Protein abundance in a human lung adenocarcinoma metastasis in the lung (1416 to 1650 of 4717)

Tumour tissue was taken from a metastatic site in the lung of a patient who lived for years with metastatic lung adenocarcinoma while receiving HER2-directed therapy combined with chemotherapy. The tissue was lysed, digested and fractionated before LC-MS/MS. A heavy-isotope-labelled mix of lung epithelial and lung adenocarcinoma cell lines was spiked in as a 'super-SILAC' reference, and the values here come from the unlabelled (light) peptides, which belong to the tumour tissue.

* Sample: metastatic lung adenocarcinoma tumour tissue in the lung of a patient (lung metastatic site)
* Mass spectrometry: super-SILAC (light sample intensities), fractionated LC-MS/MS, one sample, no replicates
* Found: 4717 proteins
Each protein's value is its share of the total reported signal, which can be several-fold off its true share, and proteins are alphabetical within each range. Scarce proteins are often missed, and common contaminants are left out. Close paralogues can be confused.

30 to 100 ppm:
Acetoacetyl-CoA synthetase (AACS) [Q86V21]; ATP-binding cassette sub-family D member 3 (ABCD3) [P28288]; Palmitoyl-protein thioesterase ABHD10, mitochondrial (ABHD10) [Q9NUJ1]; Acetyl-CoA carboxylase 1 (ACACA) [Q13085]; Alpha-adducin (ADD1) [P35611]; Proteasomal ubiquitin receptor ADRM1 (ADRM1) [Q16186]; Adenylosuccinate synthetase isozyme 2 (ADSS2) [P30520]; Protein AHNAK2 (AHNAK2) [Q8IVF2]; Retinaldehyde dehydrogenase 3 (ALDH1A3) [P47895].
AMP deaminase 2 (AMPD2) [Q01433]; AP-1 complex subunit gamma-1 (AP1G1) [O43747]; AP-2 complex subunit alpha-2 (AP2A2) [O94973]; AP-3 complex subunit beta-1 (AP3B1) [O00203]; AP-3 complex subunit delta-1 (AP3D1) [O14617]; Apoptosis inhibitor 5 (API5) [Q9BZZ5]; Apolipoprotein A-II (APOA2) [P02652]; Apolipoprotein A-IV (APOA4) [P06727]; Apolipoprotein B-100 (APOB) [P04114].
Apolipoprotein L2 (APOL2) [Q9BQE5]; ADP-ribosylation factor GTPase-activating protein 1 (ARFGAP1) [Q8N6T3]; ADP-ribosylation factor GTPase-activating protein 2 (ARFGAP2) [Q8N6H7]; Arfaptin-1 (ARFIP1) [P53367]; Sodium/potassium-transporting ATPase subunit beta-3 (ATP1B3) [P54709]; ATP synthase F(0) complex subunit f, mitochondrial (ATP5MF/PTCD1) [P56134]; V-type proton ATPase subunit d 1 (ATP6V0D1) [P61421]; V-type proton ATPase subunit G 1 (ATP6V1G1) [O75348]; Lipid droplet-regulating VLDL assembly factor AUP1 (AUP1) [Q9Y679].
Apoptosis regulator BAX (BAX) [Q07812]; 2-oxoisovalerate dehydrogenase subunit alpha, mitochondrial (BCKDHA) [P12694]; Ester hydrolase C11orf54 (C11orf54) [Q9H0W9]; Complement component C9 (C9) [P02748]; Calcium-regulated heat-stable protein 1 (CARHSP1) [Q9Y2V2]; Carbonyl reductase [NADPH] 1 (CBR1) [P16152]; Coiled-coil domain-containing protein 71L (CCDC71L) [Q8N9Z2]; CD81 antigen (CD81) [P60033]; Liver carboxylesterase 1 (CES1) [P23141].
Charged multivesicular body protein 4b (CHMP4B) [Q9H444]; CAP-Gly domain-containing linker protein 1 (CLIP1) [P30622]; Collagen alpha-1(XII) chain (COL12A1) [Q99715]; Collagen alpha-1(XVIII) chain (COL18A1) [P39060]; Procollagen galactosyltransferase 1 (COLGALT1) [Q8NBJ5]; COP9 signalosome complex subunit 6 (COPS6) [Q7L5N1]; Serine/threonine-protein phosphatase CPPED1 (CPPED1) [Q9BRF8]; Carbamoyl-phosphate synthase [ammonia], mitochondrial (CPS1) [P31327]; Pro-cathepsin H (CTSH) [P09668].
Cytochrome b5 type B (CYB5B) [O43169]; NADH-cytochrome b5 reductase 1 (CYB5R1) [Q9UHQ9]; 7-dehydrocholesterol reductase (DHCR7) [Q9UBM7]; DnaJ homolog subfamily C member 13 (DNAJC13) [O75165]; DnaJ homolog subfamily C member 9 (DNAJC9) [Q8WXX5]; Dolichol-phosphate mannosyltransferase subunit 1 (DPM1) [O60762]; Dystonin (DST) [Q03001]; Dual specificity protein phosphatase 3 (DUSP3) [P51452]; Proteasome adapter and scaffold protein ECM29 (ECPAS) [Q5VYK3].
EGF-containing fibulin-like extracellular matrix protein 1 (EFEMP1) [Q12805]; Translation initiation factor eIF2B subunit alpha (EIF2B1) [Q14232]; Eukaryotic translation initiation factor 3 subunit G (EIF3G) [O75821]; Eukaryotic translation initiation factor 3 subunit K (EIF3K) [Q9UBQ5]; Eukaryotic initiation factor 4A-II (EIF4A2) [Q14240]; Very long chain fatty acid elongase 1 (ELOVL1) [Q9BW60]; ER membrane protein complex subunit 1 (EMC1) [Q8N766]; Ectonucleotide pyrophosphatase/phosphodiesterase family member 3 (ENPP3) [O14638]; Alpha-endosulfine (ENSA) [O43768].
Epithelial cell adhesion molecule (EPCAM) [P16422]; Epsin-2 (EPN2) [O95208]; Epidermal growth factor receptor substrate 15 (EPS15) [P42566]; Endoplasmic reticulum aminopeptidase 1 (ERAP1) [Q9NZ08]; Erlin-2 (ERLIN2) [O94905]; Endoplasmic reticulum metallopeptidase 1 (ERMP1) [Q7Z2K6]; Extended synaptotagmin-2 (ESYT2) [A0FGR8]; Persulfide dioxygenase ETHE1, mitochondrial (ETHE1) [O95571]; Exocyst complex component 7 (EXOC7) [Q9UPT5].
Junctional adhesion molecule A (F11R) [Q9Y624]; Prothrombin (F2) [P00734]; FAS-associated death domain protein (FADD) [Q13158]; Oxaloacetate tautomerase FAHD2A, mitochondrial (FAHD2A) [Q96GK7]; Protein FAM3C (FAM3C) [Q92520]; Protein FAM50A (FAM50A) [Q14320]; Ferrochelatase, mitochondrial (FECH) [P22830]; Peptidyl-prolyl cis-trans isomerase FKBP2 (FKBP2) [P26885]; pre-rRNA 2'-O-ribose RNA methyltransferase FTSJ3 (FTSJ3) [Q8IY81].
UDP-glucose 4-epimerase (GALE) [Q14376]; Galactokinase (GALK1) [P51570]; 1,4-alpha-glucan-branching enzyme (GBE1) [Q04446]; Golgi-associated plant pathogenesis-related protein 1 (GLIPR2) [Q9H4G4]; Glutaredoxin-related protein 5, mitochondrial (GLRX5) [Q86SX6]; Ganglioside GM2 activator (GM2A) [P17900]; Golgin subfamily A member 4 (GOLGA4) [Q13439]; Golgin subfamily A member 5 (GOLGA5) [Q8TBA6]; Transmembrane glycoprotein NMB (GPNMB) [Q14956].
Guanylate kinase (GUK1) [Q16774]; Hepatoma-derived growth factor-related protein 2 (HDGFL2) [Q7Z4V5]; Haloacid dehalogenase-like hydrolase domain-containing 5 (HDHD5) [Q9BXW7]; Heme-binding protein 1 (HEBP1) [Q9NRV9]; Protein HID1 (HID1) [Q8IV36]; HLA class I histocompatibility antigen, C alpha chain (HLA-C) [P10321]; HLA class II histocompatibility antigen, DR alpha chain (HLA-DRA) [P01903]; Heme oxygenase 2 (HMOX2) [P30519]; Isopentenyl-diphosphate Delta-isomerase 1 (IDI1) [Q13907].
Cation-independent mannose-6-phosphate receptor (IGF2R) [P11717]; Importin-4 (IPO4) [Q8TEX9]; Importin-9 (IPO9) [Q96P70]; Interferon regulatory factor 2-binding protein 2 (IRF2BP2) [Q7Z5L9]; Isochorismatase domain-containing protein 1 (ISOC1) [Q96CN7]; Endoribonuclease LACTB2 (LACTB2) [Q53H82]; Laminin subunit beta-2 (LAMB2) [P55268]; La-related protein 1 (LARP1) [Q6PKG0]; LEM domain-containing protein 2 (LEMD2) [Q8NC56].
Legumain (LGMN) [Q99538]; LIM and senescent cell antigen-like-containing domain protein 1 (LIMS1) [P48059]; Alpha-2-macroglobulin receptor-associated protein (LRPAP1) [P30533]; Leucine-rich repeat-containing protein 47 (LRRC47) [Q8N1G4]; Luc7-like protein 3 (LUC7L3) [O95232]; Latexin (LXN) [Q9BS40]; Dual specificity mitogen-activated protein kinase kinase 2 (MAP2K2) [P36507]; Mitogen-activated protein kinase 3 (MAPK3) [P27361]; Methionine adenosyltransferase 2 subunit beta (MAT2B) [Q9NZL9].
DNA replication licensing factor MCM2 (MCM2) [P49736]; DNA replication licensing factor MCM4 (MCM4) [P33991]; DNA replication licensing factor MCM5 (MCM5) [P33992]; NADP-dependent malic enzyme (ME1) [P48163]; NAD-dependent malic enzyme, mitochondrial (ME2) [P23368]; Glutathione S-transferase 3, mitochondrial (MGST3) [O14880]; GATOR2 complex protein MIOS (MIOS) [Q9NXC5]; Double-strand break repair protein MRE11 (MRE11) [P49959]; Metastasis-associated protein MTA2 (MTA2) [O94776].
c-Myc-binding protein (MYCBP) [Q99417]; N-alpha-acetyltransferase 15, NatA auxiliary subunit (NAA15) [Q9BXJ9]; N-alpha-acetyltransferase 50 (NAA50) [Q9GZZ1]; NEDD8-activating enzyme E1 regulatory subunit (NAE1) [Q13564]; Gamma-soluble NSF attachment protein (NAPG) [Q99747]; Napsin-A (NAPSA) [O96009]; RNA cytidine acetyltransferase (NAT10) [Q9H0A0]; Nuclear factor NF-kappa-B p105 subunit (NFKB1) [P19838]; Protein NipSnap homolog 1 (NIPSNAP1) [Q9BPW8].
Nardilysin (NRDC) [O43847]; Cancer-related nucleoside-triphosphatase (NTPCR) [Q9BSD7]; NudC domain-containing protein 1 (NUDCD1) [Q96RS6]; Nuclear pore complex protein Nup205 (NUP205) [Q92621]; Ornithine aminotransferase, mitochondrial (OAT) [P04181]; 5-oxoprolinase (OPLAH) [O14841]; Serine/threonine-protein kinase OSR1 (OXSR1) [O95747]; Prolyl 4-hydroxylase subunit alpha-2 (P4HA2) [O15460]; Polyadenylate-binding protein 4 (PABPC4) [Q13310].
Polyadenylate-binding protein-interacting protein 1 (PAIP1) [Q9H074]; Procollagen C-endopeptidase enhancer 1 (PCOLCE) [Q15113]; Choline-phosphate cytidylyltransferase A (PCYT1A/PCYT1B) [P49585]; Protein disulfide-isomerase A5 (PDIA5) [Q14554]; PDZ and LIM domain protein 7 (PDLIM7) [Q9NR12]; Peflin (PEF1) [Q9UBV8]; Pescadillo homolog (PES1) [O00541]; Prefoldin subunit 6 (PFDN6) [O15212]; Phosphoacetylglucosamine mutase (PGM3) [O95394].
Glycerol-3-phosphate phosphatase (PGP) [A6NDG6]; Plakophilin-2 (PKP2) [Q99959]; Procollagen-lysine,2-oxoglutarate 5-dioxygenase 1 (PLOD1) [Q02809]; Pinin (PNN) [Q9H307]; Serum paraoxonase/arylesterase 2 (PON2) [Q15165]; Peptidyl-prolyl cis-trans isomerase H (PPIH) [O43447]; Protein phosphatase 1A (PPM1A) [P35813]; Protein phosphatase methylesterase 1 (PPME1) [Q9Y570]; Serine/threonine-protein phosphatase 5 (PPP5C) [P53041].
U4/U6 small nuclear ribonucleoprotein Prp31 (PRPF31) [Q8WWY3]; Proteasome subunit beta type-7 (PSMB7) [Q99436]; 26S proteasome non-ATPase regulatory subunit 7 (PSMD7) [P51665]; Tyrosine-protein phosphatase non-receptor type 1 (PTPN1) [P18031]; Tyrosine-protein phosphatase non-receptor type 23 (PTPN23) [Q9H3S7]; Receptor-type tyrosine-protein phosphatase F (PTPRF) [P10586]; Pyrroline-5-carboxylate reductase 3 (PYCR3) [Q53H96]; Ras-related protein Rab-27A (RAB27A) [P51159]; Rab3 GTPase-activating protein non-catalytic subunit (RAB3GAP2) [Q9H2M9].
Ras-related protein Rab-5B (RAB5B) [P61020]; mRNA export factor RAE1 (RAE1) [P78406]; Ran-binding protein 3 (RANBP3) [Q9H6Z4]; Ras-related protein Rap-2b (RAP2B) [P61225]; Protein RER1 (RER1) [O15258]; Rho-related GTP-binding protein RhoG (RHOG) [P84095]; RNA-binding protein RO60 (RO60) [P10155]; Rho-associated protein kinase 2 (ROCK2) [O75116]; Large ribosomal subunit protein P1 (RPLP1) [P05386].
Small ribosomal subunit protein uS19 (RPS15) [P62841]; Small ribosomal subunit protein uS12 (RPS23) [P62266]; Ras suppressor protein 1 (RSU1) [Q15404]; RUN and FYVE domain-containing protein 1 (RUFY1) [Q96T51]; Protein S100-A4 (S100A4) [P26447]; Spliceosome associated factor 3, U4/U6 recycling protein (SART3) [Q15020]; Secretory carrier-associated membrane protein 1 (SCAMP1) [O15126]; Splicing factor 3B subunit 5 (SF3B5) [Q9BWJ5]; Mitochondrial adenyl nucleotide antiporter SLC25A24 (SLC25A24) [Q6NUK1].
ADP/ATP translocase 1 (SLC25A4) [P12235]; Gamma-synuclein (SNCG) [O76070]; Small nuclear ribonucleoprotein Sm D1 (SNRPD1) [P62314]; Small nuclear ribonucleoprotein E (SNRPE) [P62304]; Sorting nexin-5 (SNX5) [Q9Y5X3]; Serine/arginine repetitive matrix protein 1 (SRRM1) [Q8IYB3]; START domain-containing protein 10 (STARD10) [Q9Y365]; Serine/threonine-protein kinase 24 (STK24) [Q9Y6E0]; E3 ubiquitin-protein ligase CHIP (STUB1) [Q9UNE7].
Syntaxin-binding protein 2 (STXBP2) [Q15833]; Protein SGT1 homolog (SUGT1) [Q9Y2Z0]; Inactive C-alpha-formylglycine-generating enzyme 2 (SUMF2) [Q8NBJ7]; Synaptotagmin-like protein 2 (SYTL2) [Q9HCH5]; Translational activator of cytochrome c oxidase 1 (TACO1) [Q9BSH4]; Thimet oligopeptidase (THOP1) [P52888]; Mitochondrial import inner membrane translocase subunit TIM44 (TIMM44) [O43615]; Mitochondrial import inner membrane translocase subunit Tim9 (TIMM9) [Q9Y5J7]; TIP41-like protein (TIPRL) [O75663].
Thymidine kinase, cytosolic (TK1) [P04183]; Transmembrane 9 superfamily member 2 (TM9SF2) [Q99805]; Voltage-gated monoatomic cation channel TMEM109 (TMEM109) [Q9BVC6]; Putative divalent cation/proton antiporter TMEM165 (TMEM165) [Q9HC07]; Transmembrane protein 43 (TMEM43) [Q9BTV4]; Mitochondrial import receptor subunit TOM40 homolog (TOMM40) [O96008]; Tryptase beta-2 (TPSB2/TPSAB1) [P20231]; Thyroid receptor-interacting protein 6 (TRIP6) [Q15654]; Translin-associated protein X (TSNAX) [Q99598].
Tetratricopeptide repeat protein 1 (TTC1) [Q99614]; NEDD8-activating enzyme E1 catalytic subunit (UBA3) [Q8TBC4]; NEDD8-conjugating enzyme Ubc12 (UBE2M) [P61081]; Ubiquitin-like domain-containing CTD phosphatase 1 (UBLCP1) [Q8WVY7]; Uridine 5'-monophosphate synthase (UMPS) [P11172]; Ubiquitin carboxyl-terminal hydrolase 15 (USP15) [Q9Y4E8]; Prefoldin subunit 3 (VBP1) [P61758]; Vacuolar protein sorting-associated protein 28 homolog (VPS28) [Q9UK41]; Vacuolar protein sorting-associated protein 52 homolog (VPS52) [Q8N1B4].
Ribosome biogenesis protein WDR12 (WDR12) [Q9GZL7]; Methylosome protein WDR77 (WDR77) [Q9BQA1]; XP_005245346; XP_005252307; XP_005259955; XP_005263126; XP_005263961; XP_005264544; XP_006718336.
Y-box-binding protein 3 (YBX3) [P16989].